# H(2)/formate:CoB-CoM heterodisulfide,ferredoxin reductase subunit B1 (hdrB1) in Methanococcus maripaludis

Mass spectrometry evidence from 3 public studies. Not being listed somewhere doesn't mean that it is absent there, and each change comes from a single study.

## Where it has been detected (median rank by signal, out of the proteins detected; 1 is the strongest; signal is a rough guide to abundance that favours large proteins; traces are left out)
cultured cells — #120 of 730 (3 studies, 120 to 210)
cultured cells (Methanococcus maripaludis with Desulfovibrio vulgaris) — #290 of 3000 (1 study)

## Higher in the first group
syntrophic coculture of Methanococcus maripaludis and Desulfovibrio vulgaris | HR2 coculture sample 300 vs ancestral coculture | 1.6-fold (n=5)
syntrophic coculture of Methanococcus maripaludis and Desulfovibrio vulgaris | HR2 coculture sample 1000 vs ancestral coculture | 2.4-fold (n=5)